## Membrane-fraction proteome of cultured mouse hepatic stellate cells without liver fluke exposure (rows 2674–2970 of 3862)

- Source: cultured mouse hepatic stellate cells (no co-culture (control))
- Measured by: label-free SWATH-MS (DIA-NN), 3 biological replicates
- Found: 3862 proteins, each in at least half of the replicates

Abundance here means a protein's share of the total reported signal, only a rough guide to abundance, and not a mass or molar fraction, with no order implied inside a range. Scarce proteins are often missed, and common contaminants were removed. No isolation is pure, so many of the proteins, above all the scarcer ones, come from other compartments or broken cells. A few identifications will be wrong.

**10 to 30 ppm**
Symbol	Accession	Protein	Usual location
Abhd10	Q6PE15	Palmitoyl-protein thioesterase ABHD10, mitochondrial	mitochondrion
Aco1	P28271	Cytoplasmic aconitate hydratase	cytoplasm and cytosol
Acot8	P58137	Acyl-coenzyme A thioesterase 8	peroxisome
Acsf3	Q3URE1	Malonate--CoA ligase ACSF3, mitochondrial	mitochondrion
Adam9	Q61072	Disintegrin and metalloproteinase domain-containing protein 9	cell membrane
Afg2a	Q3UMC0	ATPase family gene 2 protein homolog A	cytoplasm and mitochondrion
Aida	Q8C4Q6	Axin interactor, dorsalization-associated protein	
Anapc1	P53995	Anaphase-promoting complex subunit 1	
Ankle2	Q6P1H6	Ankyrin repeat and LEM domain-containing protein 2	endoplasmic reticulum
Anln	Q8K298	Anillin	nucleus and cytoplasm
Antkmt	Q501J2	Adenine nucleotide translocase lysine N-methyltransferase	mitochondrion
Ap3d1	O54774	AP-3 complex subunit delta-1	cytoplasm and Golgi
Apool	Q78IK4	MICOS complex subunit Mic27	mitochondrion
Arhgef1	Q61210	Rho guanine nucleotide exchange factor 1	cytoplasm and membrane
Arl15	Q8BGR6	ADP-ribosylation factor-like protein 15	
Arsa	P50428	Arylsulfatase A	endoplasmic reticulum and lysosome
Arsb	P50429	Arylsulfatase B	lysosome and cell surface
Aspscr1	Q8VBT9	Tether containing UBX domain for GLUT4	endomembrane system and endoplasmic reticulum
Atp7a	Q64430	Copper-transporting ATPase 1	Golgi and cell membrane
Atpaf2	Q91YY4	ATP synthase mitochondrial F1 complex assembly factor 2	mitochondrion
Bmp2k	Q91Z96	BMP-2-inducible protein kinase	nucleus
Brd3/Brd4	Q8K2F0	Bromodomain-containing protein 3	nucleus and chromosome
Capn1	O35350	Calpain-1 catalytic subunit	cytoplasm and cell membrane
Ccdc137	Q8R0K4	Coiled-coil domain-containing protein 137	chromosome
Ccdc22	Q9JIG7	Coiled-coil domain-containing protein 22	endosome and cytoplasm
Ccdc93	Q7TQK5	Coiled-coil domain-containing protein 93	early endosome
Ccny	Q8BGU5	Cyclin-Y	cell membrane
Cdc40	Q9DC48	Pre-mRNA-processing factor 17	nucleus
Cdk5rap3	Q99LM2	CDK5 regulatory subunit-associated protein 3	endoplasmic reticulum and cytoplasm
Ces2g	E9PV38	Carboxylic ester hydrolase	
Cfl2	P45591	Cofilin-2	nucleus and cytoplasm
Chmp2a	Q9DB34	Charged multivesicular body protein 2a	late endosome membrane and cytoplasm
Chst14	Q80V53	Carbohydrate sulfotransferase 14	Golgi
Ckap5	A2AGT5	Cytoskeleton-associated protein 5	cytoplasm and cytoskeleton
Cks1b	P61025	Cyclin-dependent kinases regulatory subunit 1	
Cldnd1	Q9CQX5	Claudin domain-containing protein 1	cell junction and tight junction
Clip1	Q922J3	CAP-Gly domain-containing linker protein 1	cytoplasm and cytoskeleton
Clns1a	Q61189	Methylosome subunit pICln	cytoplasm and cytosol
Cmc2	Q8K199	COX assembly mitochondrial protein 2 homolog	mitochondrion
Cmtr1	Q9DBC3	Cap-specific mRNA (nucleoside-2'-O-)-methyltransferase 1	nucleus
Coasy	Q9DBL7	Bifunctional coenzyme A synthase	cytoplasm and mitochondrion
Col2a1	P28481	Collagen alpha-1(II) chain	secreted and extracellular space
Commd1	Q8K4M5	COMM domain-containing protein 1	nucleus and cytoplasm
Commd2	Q8BXC6	COMM domain-containing protein 2	cytoplasm
Comtd1	Q8BIG7	Catechol O-methyltransferase domain-containing protein 1	membrane
Copg2	Q9QXK3	Coatomer subunit gamma-2	cytoplasm and cytosol
Cops3	O88543	COP9 signalosome complex subunit 3	cytoplasm and nucleus
Cops5	O35864	COP9 signalosome complex subunit 5	cytoplasm and cytosol
Copz1	P61924	Coatomer subunit zeta-1	cytoplasm and Golgi
Cox16	Q9CR63	Cytochrome c oxidase assembly protein COX16 homolog, mitochondrial	mitochondrion
Cpne1	Q8C166	Copine-1	nucleus and cytoplasm
Cpsf4	Q8BQZ5	Cleavage and polyadenylation specificity factor subunit 4	nucleus
Crb2	Q80YA8	Protein crumbs homolog 2	apical cell membrane
Crkl	P47941	Crk-like protein	
Csf1	P07141	Macrophage colony-stimulating factor 1	cell membrane and secreted
Ctr9	Q62018	RNA polymerase-associated protein CTR9 homolog	nucleus
Cul4b	A2A432	Cullin-4B	cytoplasm and nucleus
Cux1	P70403	Protein CASP	Golgi
Cwc25	Q9DBF7	Pre-mRNA-splicing factor CWC25 homolog	nucleus
Cyfip1	Q7TMB8	Cytoplasmic FMR1-interacting protein 1	cytoplasm and perinuclear region
Ddrgk1	Q80WW9	DDRGK domain-containing protein 1	endoplasmic reticulum
Ddx41	Q91VN6	Probable ATP-dependent RNA helicase DDX41	nucleus and cytoplasm
Dhx16	G3X8X0	Pre-mRNA-splicing factor ATP-dependent RNA helicase DHX16	
Dhx30	Q99PU8	ATP-dependent RNA helicase DHX30	cytoplasm and mitochondrion
Dhx37	Q6NZL1	DEAH (Asp-Glu-Ala-His) box polypeptide 37	
Dhx8	A2A4P0	ATP-dependent RNA helicase DHX8	nucleus
Dido1	Q8C9B9	Death-inducer obliterator 1	cytoplasm and nucleus
Dlg5	E9Q9R9	Disks large homolog 5	cell junction and cell membrane
Dnajc19	Q9CQV7	Mitochondrial import inner membrane translocase subunit TIM14	mitochondrion
Dnm1l	Q8K1M6	Dynamin-1-like protein	cytoplasm and cytosol
Dock11	A2AF47	Dedicator of cytokinesis protein 11	
Dpp7	Q9ET22	Dipeptidyl peptidase 2	lysosome and cytoplasmic vesicle
Dpy19l1	A6X919	Protein C-mannosyl-transferase DPY19L1	endoplasmic reticulum
Ecsit	Q9QZH6	Evolutionarily conserved signaling intermediate in Toll pathway, mitochondrial	cytoplasm and nucleus
Eef1e1	Q9D1M4	Eukaryotic translation elongation factor 1 epsilon-1	cytoplasm and nucleus
Efnb2	P52800	Ephrin-B2	cell membrane and cell junction
Ehbp1l1	Q99MS7	EH domain-binding protein 1-like protein 1	endosome and recycling endosome
Eif2b5	Q8CHW4	Translation initiation factor eIF2B subunit epsilon	cytoplasm and cytosol
Elp2	Q91WG4	Elongator complex protein 2	cytoplasm and nucleus
Elp3	Q9CZX0	Elongator complex protein 3	cytoplasm and nucleus
Emc10	Q3TAS6	ER membrane protein complex subunit 10	secreted and endoplasmic reticulum
Emg1	O35130	Ribosomal RNA small subunit methyltransferase NEP1	nucleus and nucleolus
Ephb2	P54763	Ephrin type-B receptor 2	cell membrane and cell projection
Eps15	P42567	Epidermal growth factor receptor substrate 15	cytoplasm and cell membrane
Exoc4	O35382	Exocyst complex component 4	midbody and midbody ring
Exoc7	O35250	Exocyst complex component 7	cytoplasm and cytosol
F10	O88947	Coagulation factor X	secreted
Fastkd2	Q922E6	FAST kinase domain-containing protein 2, mitochondrial	mitochondrion
Fbln5	Q9WVH9	Fibulin-5	secreted and extracellular space
Fermt2	Q8CIB5	Fermitin family homolog 2	cytoplasm and cell cortex
Fkbp5	Q64378	Peptidyl-prolyl cis-trans isomerase FKBP5	cytoplasm and nucleus
Fxn	O35943	Frataxin, mitochondrial	mitochondrion and cytoplasm
Galm	Q8K157	Galactose mutarotase	cytoplasm
Gas1	Q01721	Growth arrest-specific protein 1	cell membrane
Gatad2b	Q8VHR5	Transcriptional repressor p66-beta	nucleus and chromosome
Gatd1	Q8BFQ8	Glutamine amidotransferase-like class 1 domain-containing protein 1	secreted and early endosome
Gde1	Q9JL56	Glycerophosphodiester phosphodiesterase 1	cell membrane and cytoplasmic vesicle membrane
Gemin4	Q6P6L6	Gem (Nuclear organelle) associated protein 4	
Glrx2	Q923X4	Glutaredoxin-2, mitochondrial	mitochondrion and nucleus
Gmfb	Q9CQI3	Glia maturation factor beta	
Gnpda1	O88958	Glucosamine-6-phosphate deaminase 1	cytoplasm
Golgb1	E9PVZ8	Golgin B1	
Gorasp1	Q91X51	Golgi reassembly-stacking protein 1	Golgi
Gprc5a	Q8BHL4	Retinoic acid-induced protein 3	cell membrane
Gprc5b	Q923Z0	G-protein coupled receptor family C group 5 member B	cell membrane and cytoplasmic vesicle membrane
Gxylt1	Q3UHH8	Glucoside xylosyltransferase 1	membrane
H2-K1	P01901	H-2 class I histocompatibility antigen, K-B alpha chain	membrane
Hdhd5	Q91WM2	Haloacid dehalogenase-like hydrolase domain-containing 5	
Hgfac	Q9R098	Hepatocyte growth factor activator serine protease	secreted
Hmgcr	Q01237	3-hydroxy-3-methylglutaryl-coenzyme A reductase	endoplasmic reticulum and peroxisome
Hsd17b7	O88736	3-keto-steroid reductase/17-beta-hydroxysteroid dehydrogenase 7	endoplasmic reticulum
Hspa2	P17156	Heat shock-related 70 kDa protein 2	cytoplasm and cytoskeleton
Hspa4l	P48722	Heat shock 70 kDa protein 4L	cytoplasm and nucleus
Il1rap	Q61730	Interleukin-1 receptor accessory protein	cell membrane and secreted
Itgb5	O70309	Integrin beta-5	cell membrane
Jpt2	Q6PGH2	Jupiter microtubule associated homolog 2	cytoplasm and nucleus
Klhl22	Q99JN2	Kelch-like protein 22	cytoplasm and cytosol
Kras	P32883	GTPase KRas	cell membrane and endomembrane system
Lars2	Q8VDC0	Probable leucine--tRNA ligase, mitochondrial	mitochondrion
Lemd3	Q9WU40	Inner nuclear membrane protein Man1	nucleus
Lgmn	O89017	Legumain	lysosome
Lig1	P37913	DNA ligase 1	nucleus
Lmbrd1	Q8K0B2	Lysosomal cobalamin transport escort protein LMBD1	endoplasmic reticulum and lysosome
Lpcat1	Q3TFD2	Lysophosphatidylcholine acyltransferase 1	endoplasmic reticulum and Golgi
Lrrc47	Q505F5	Leucine-rich repeat-containing protein 47	
Lta4h	P24527	Leukotriene A-4 hydrolase	cytoplasm
Man1b1	A2AJ15	Endoplasmic reticulum mannosyl-oligosaccharide 1,2-alpha-mannosidase	endoplasmic reticulum
Map1b	P14873	Microtubule-associated protein 1B	cytoplasm and cytoskeleton
Map1lc3b	Q9CQV6	Microtubule-associated protein 1 light chain 3 beta	cytoplasmic vesicle and autophagosome membrane
Marcksl1	P28667	MARCKS-related protein	cytoplasm and cytoskeleton
Metap1	Q8BP48	Methionine aminopeptidase 1	cytoplasm
Metap1d	Q9CPW9	Methionine aminopeptidase 1D, mitochondrial	mitochondrion
Mfsd5	Q921Y4	Molybdate-anion transporter	cell membrane
Micu2	Q8CD10	Calcium uptake protein 2, mitochondrial	mitochondrion
Mpdz	Q8VBX6	Multiple PDZ domain protein	cell membrane and apical cell membrane
Mprip	P97434	Myosin phosphatase Rho-interacting protein	cytoplasm and cytoskeleton
Mrfap1	Q9CQL7	MORF4 family-associated protein 1	nucleus and cytoplasm
Mrpl30	Q9D7N6	Large ribosomal subunit protein uL30m	mitochondrion
Mrpl34	Q99N91	Large ribosomal subunit protein bL34m	mitochondrion
Mrpl42	Q9CPV3	Large ribosomal subunit protein mL42	mitochondrion
Mrpl51	Q9CPY1	Large ribosomal subunit protein mL51	mitochondrion
Mrps18c	Q8R2L5	Small ribosomal subunit protein bS18m	mitochondrion
Mrrf	Q9D6S7	Ribosome-recycling factor, mitochondrial	mitochondrion
Msi2	Q920Q6	RNA-binding protein Musashi homolog 2	cytoplasm
Mtnd4	P03911	NADH-ubiquinone oxidoreductase chain 4	mitochondrion
Mtrf1l	Q8BJU9	Peptide chain release factor 1-like, mitochondrial	mitochondrion
Mycbp	Q9EQS3	c-Myc-binding protein	cytoplasm and nucleus
Nadk2	Q8C5H8	NAD kinase 2, mitochondrial	mitochondrion
Nbas	E9Q411	Neuroblastoma amplified sequence	
Ncapd2	Q8K2Z4	Condensin complex subunit 1	nucleus and cytoplasm
Ncapg2	Q6DFV1	Condensin-2 complex subunit G2	nucleus
Ncbp2as2	A0A0J9YTR2	Ncbp2 antisense 2 (head to head)	
Ncs1	Q8BNY6	Neuronal calcium sensor 1	Golgi and postsynaptic density
Ndrg3	Q9QYF9	Protein NDRG3	
Ndufs6	P52503	NADH dehydrogenase [ubiquinone] iron-sulfur protein 6, mitochondrial	mitochondrion
Niban1	Q3UW53	Protein Niban 1	cytoplasm and membrane
Nipsnap3b	Q9CQE1	Protein NipSnap homolog 3B	cytoplasm and cytosol
Nit2	Q9JHW2	Omega-amidase NIT2	cytoplasm
Nkrf	Q8BY02	NF-kappa-B-repressing factor	nucleus and nucleolus
Nob1	Q8BW10	RNA-binding protein NOB1	nucleus
Nt5e	Q61503	5'-nucleotidase	cell membrane
Nucks1	Q80XU3	Nuclear ubiquitous casein and cyclin-dependent kinase substrate 1	nucleus and chromosome
Nudcd1	Q6PIP5	NudC domain-containing protein 1	cytoplasm and nucleus
Nudcd2	Q9CQ48	NudC domain-containing protein 2	chromosome and centromere
Nufip2	Q5F2E7	FMR1-interacting protein NUFIP2	nucleus and cytoplasm
Numb	Q9QZS3	Protein numb homolog	cell membrane and endosome membrane
Osbpl5	Q9ER64	Oxysterol-binding protein-related protein 5	endoplasmic reticulum
P3h3	Q8CG70	Prolyl 3-hydroxylase 3	endoplasmic reticulum
Pacc1	Q9D771	Proton-activated chloride channel	cell membrane
Parn	Q8VDG3	Poly(A)-specific ribonuclease PARN	nucleus and cytoplasm
Paxbp1	P58501	PAX3- and PAX7-binding protein 1	nucleus
Pcbd2	Q9CZL5	Pterin-4-alpha-carbinolamine dehydratase 2	
Pcid2	Q8BFV2	PCI domain-containing protein 2	cytoplasm and nucleus
Pdap1	Q3UHX2	28 kDa heat- and acid-stable phosphoprotein	
Pde6d	O55057	Retinal rod rhodopsin-sensitive cGMP 3',5'-cyclic phosphodiesterase subunit delta	cytoplasm and cytosol
Peak1	Q69Z38	Inactive tyrosine-protein kinase PEAK1	cytoplasm and cytoskeleton
Pex3	Q9QXY9	Peroxisomal biogenesis factor 3	peroxisome
Pfkm	P47857	ATP-dependent 6-phosphofructokinase, muscle type	cytoplasm and cell projection
Phldb1	Q6PDH0	Pleckstrin homology-like domain family B member 1	
Pigu	Q8K358	GPI-anchor transamidase component PIGU	endoplasmic reticulum
Pitpnb	P53811	Phosphatidylinositol transfer protein beta isoform	Golgi and endoplasmic reticulum
Pkn1	P70268	Serine/threonine-protein kinase N1	cytoplasm and nucleus
Pmm2	Q9Z2M7	Phosphomannomutase 2	cytoplasm
Pnp	P23492	Purine nucleoside phosphorylase	cytoplasm
Pold1	P52431	DNA polymerase delta catalytic subunit	nucleus
Ppfia1	B2RXQ2	Ppfia1 protein	
Ppm1g	Q61074	Protein phosphatase 1G	nucleus and membrane
Ppp1r18	Q8BQ30	Phostensin	cytoplasm and cytoskeleton
Ppp3cb	P48453	Serine/threonine-protein phosphatase 2B catalytic subunit beta isoform	cytoplasm
Prkacb	P68181	cAMP-dependent protein kinase catalytic subunit beta	cytoplasm and cell membrane
Ptgfrn	Q9WV91	Prostaglandin F2 receptor negative regulator	endoplasmic reticulum and Golgi
Pym1	Q8CHP5	Partner of Y14 and mago	cytoplasm and nucleus
Q8C3W1	Q8C3W1	Uncharacterized protein C1orf198 homolog	cytoplasm
Rab11fip5	Q8R361	Rab11 family-interacting protein 5	cytoplasm and recycling endosome membrane
Rbbp6	P97868	E3 ubiquitin-protein ligase RBBP6	nucleus and nucleolus
Rbm12	Q8R4X3	RNA-binding protein 12	nucleus
Rbm34	Q8C5L7	RNA-binding protein 34	nucleus and nucleolus
Reep6	Q9JM62	Receptor expression-enhancing protein 6	endoplasmic reticulum and cytoplasmic vesicle
Rexo4	Q6PAQ4	RNA exonuclease 4	nucleus and nucleolus
Rhot2	Q8JZN7	Mitochondrial Rho GTPase 2	mitochondrion
Rmdn1	Q9DCV4	Regulator of microtubule dynamics protein 1	cytoplasm and cytoskeleton
Rnf213	E9Q555	E3 ubiquitin-protein ligase RNF213	cytoplasm and cytosol
Rpa3	Q9CQ71	Replication protein A 14 kDa subunit	nucleus
Rpgrip1l	Q8CG73	Protein fantom	cytoplasm and cytoskeleton
Rpp38	Q80UU2	Ribonuclease P protein subunit p38	nucleus and nucleolus
S100a11	P50543	Protein S100-A11	cytoplasm and nucleus
Sae1	Q9R1T2	SUMO-activating enzyme subunit 1	nucleus
Sars2	Q9JJL8	Serine--tRNA ligase, mitochondrial	mitochondrion
Scaf11	E9PZM7	SR-related CTD-associated factor 11	
Scamp1	Q8K021	Secretory carrier-associated membrane protein 1	Golgi and recycling endosome membrane
Sdhaf4	Q8BTE0	Succinate dehydrogenase assembly factor 4, mitochondrial	mitochondrion
Serhl	Q9EPB5	Serine hydrolase-like protein	cytoplasm and perinuclear region
Sidt2	Q8CIF6	SID1 transmembrane family member 2	lysosome and cell membrane
Slc38a10	Q5I012	Solute carrier family 38 member 10	membrane
Slc49a4	Q8BFQ6	Solute carrier family 49 member 4	lysosome
Slc4a7	Q8BTY2	Sodium bicarbonate cotransporter 3	basolateral cell membrane and apical cell membrane
Slc7a6	Q8BGK6	Y+L amino acid transporter 2	cell membrane
Slc9a1	Q61165	Sodium/hydrogen exchanger 1	cell membrane and basolateral cell membrane
Slit2	Q9R1B9	Slit homolog 2 protein	secreted
Slk	O54988	STE20-like serine/threonine-protein kinase	cytoplasm
Slx9	P58468	Ribosome biogenesis protein SLX9 homolog	nucleus and nucleolus
Smad2	Q62432	Mothers against decapentaplegic homolog 2	cytoplasm and nucleus
Smap1	Q91VZ6	Stromal membrane-associated protein 1	cell membrane
Smarca5	Q91ZW3	SWI/SNF-related matrix-associated actin-dependent regulator of chromatin subfamily A member 5	nucleus and chromosome
Snap29	Q9ERB0	Synaptosomal-associated protein 29	cytoplasm and Golgi
Snx17	Q8BVL3	Sorting nexin-17	cytoplasm and early endosome
Snx18	Q91ZR2	Sorting nexin-18	endomembrane system and endosome membrane
Snx7	Q9CY18	Sorting nexin-7	early endosome membrane
Sorbs1	Q62417	Sorbin and SH3 domain-containing protein 1	cell junction and adherens junction
Spag9	Q58A65	C-Jun-amino-terminal kinase-interacting protein 4	cytoplasm and perinuclear region
Srek1	Q8BZX4	Splicing regulatory glutamine/lysine-rich protein 1	nucleus
Sri	Q6P069	Sorcin	cytoplasm and sarcoplasmic reticulum membrane
Stat6	P52633	Signal transducer and transcription activator 6	cytoplasm and nucleus
Stx2	Q00262	Syntaxin-2	membrane
Stx3	Q64704	Syntaxin-3	membrane and photoreceptor inner segment
Supt5h	O55201	Transcription elongation factor SPT5	nucleus
Swap70	Q6A028	Switch-associated protein 70	cytoplasm and cell membrane
Synj2bp	Q9D6K5	Synaptojanin-2-binding protein	mitochondrion and cytoplasm
Tfb2m	Q3TL26	Dimethyladenosine transferase 2, mitochondrial	mitochondrion
Tgfbr2	Q62312	TGF-beta receptor type-2	cell membrane and membrane raft
Thoc3	Q8VE80	THO complex subunit 3	nucleus
Thoc6	Q5U4D9	THO complex subunit 6 homolog	nucleus
Thoc7	Q7TMY4	THO complex subunit 7 homolog	cytoplasm and nucleus
Timm10	P62073	Mitochondrial import inner membrane translocase subunit Tim10	mitochondrion
Timm10b	Q9WV96	Mitochondrial import inner membrane translocase subunit Tim10 B	mitochondrion
Tmbim6	Q9D2C7	Bax inhibitor 1	endoplasmic reticulum
Tmem129	Q8K304	E3 ubiquitin-protein ligase TM129	endoplasmic reticulum
Tmem192	Q9CXT7	Transmembrane protein 192	lysosome and late endosome
Tmem259	Q8CIV2	Membralin	endoplasmic reticulum
Tmem59	Q9QY73	Transmembrane protein 59	late endosome membrane and lysosome
Tmem63b	Q3TWI9	Mechanosensitive cation channel TMEM63B	cell membrane and endoplasmic reticulum
Tmem68	Q9D850	DGAT1/2-independent enzyme synthesizing storage lipids	endoplasmic reticulum
Tmem87a	Q8BXN9	Transmembrane protein 87A	cell membrane and Golgi
Tmx2	Q9D710	Thioredoxin-related transmembrane protein 2	endoplasmic reticulum and mitochondrion
Tnc	Q80YX1	Tenascin	secreted and extracellular space
Tnfrsf10b	Q9QZM4	Tumor necrosis factor receptor superfamily member 10B	membrane
Tnpo2	Q99LG2	Transportin-2	cytoplasm and nucleus
Tns3	Q5SSZ5	Tensin-3	cell junction and focal adhesion
Tomm34	Q9CYG7	Mitochondrial import receptor subunit TOM34	cytoplasm and mitochondrion
Tpst2	O88856	Protein-tyrosine sulfotransferase 2	Golgi
Tpx2	A2APB8	Targeting protein for Xklp2	nucleus and cytoplasm
Trabd	Q99JY4	TraB domain-containing protein	
transcript=maker-scaffold10x_43_pilon-augustus-gene-0.69-mRNA-1	maker-scaffold10x_43_pilon-augustus-gene		
transcript=maker-scaffold10x_493_pilon-snap-gene-0.50-mRNA-1	maker-scaffold10x_493_pilon-snap-gene-0.		
transcript=snap_masked-scaffold10x_502_pilon-processed-gene-0.0-mRNA-1	snap_masked-scaffold10x_502_pilon-proces		
Trappc11	B2RXC1	Trafficking protein particle complex subunit 11	Golgi
Trim47	Q8C0E3	E3 ubiquitin-protein ligase TRIM47	cytoplasm and nucleus
Trim59	Q922Y2	Tripartite motif-containing protein 59	endoplasmic reticulum
Trip10	Q8CJ53	Cdc42-interacting protein 4	cytoplasm and cytoskeleton
Trip13	Q3UA06	Pachytene checkpoint protein 2 homolog	
Trmt112	Q9DCG9	Multifunctional methyltransferase subunit TRM112-like protein	nucleus and nucleoplasm
Tsn	Q62348	Translin	cytoplasm and nucleus
Tspan6	O70401	Tetraspanin-6	membrane
Tsr1	Q5SWD9	Pre-rRNA-processing protein TSR1 homolog	nucleus and nucleolus
Tst	P52196	Thiosulfate sulfurtransferase	mitochondrion
Txlna	Q6PAM1	Alpha-taxilin	
Txn2	P97493	Thioredoxin, mitochondrial	mitochondrion
Txnl4a	P83877	Thioredoxin-like protein 4A	nucleus
Ube2k	P61087	Ubiquitin-conjugating enzyme E2 K	cytoplasm
Ube2l3	P68037	Ubiquitin-conjugating enzyme E2 L3	nucleus and cytoplasm
Ube2z	Q3UE37	Ubiquitin-conjugating enzyme E2 Z	cytoplasm and nucleus
Utp14a	Q640M1	U3 small nucleolar RNA-associated protein 14 homolog A	nucleus and nucleolus
Vars2	Q3U2A8	Valine--tRNA ligase, mitochondrial	mitochondrion
Vbp1	P61759	Prefoldin subunit 3	cytoplasm and nucleus
Vsig10	D3YX43	V-set and immunoglobulin domain-containing protein 10	membrane
Wasf2	Q8BH43	Actin-binding protein WASF2	cytoplasm and cytoskeleton
Wdr55	Q9CX97	WD repeat-containing protein 55	nucleus and nucleolus
Wtap	Q9ER69	Pre-mRNA-splicing regulator WTAP	nucleus and nucleoplasm
Xpot	Q9CRT8	Exportin-T	nucleus and cytoplasm
Xxylt1	Q3U4G3	Xyloside xylosyltransferase 1	endoplasmic reticulum
Zc3h13	E9Q784	Zinc finger CCCH domain-containing protein 13	nucleus and nucleoplasm
Zdhhc13	Q9CWU2	Palmitoyltransferase ZDHHC13	Golgi and cytoplasmic vesicle membrane
Zdhhc20	Q5Y5T1	Palmitoyltransferase ZDHHC20	Golgi and cell membrane
Zdhhc5	Q8VDZ4	Palmitoyltransferase ZDHHC5	cell membrane
Zmynd8	A2A483	Zinc finger, MYND-type containing 8	
Znf346	Q9R0B7	Zinc finger protein 346	nucleus and nucleolus
Zw10	O54692	Centromere/kinetochore protein zw10 homolog	cytoplasm and endoplasmic reticulum